# Drosophila melanogaster wde, BcDNA.LD26050

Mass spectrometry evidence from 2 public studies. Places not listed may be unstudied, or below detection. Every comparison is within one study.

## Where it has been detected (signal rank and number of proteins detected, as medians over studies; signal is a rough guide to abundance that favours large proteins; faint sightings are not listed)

• prepupa; rank 4000 of 6900 (1 study)

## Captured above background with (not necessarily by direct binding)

• FLAG-HA-dSetDB1 pull-down vs control pull-down [anti-FLAG pull-downs from nuclear extracts of Drosophila melanogaster early embryos]: quantified only in dSetDB1 wild-type (n=3)
• catalytic-dead FLAG-HA-dSetDB1 pull-down vs control pull-down [anti-FLAG pull-downs from nuclear extracts of Drosophila melanogaster early embryos]: quantified only in dSetDB1 catalytic dead (n=3)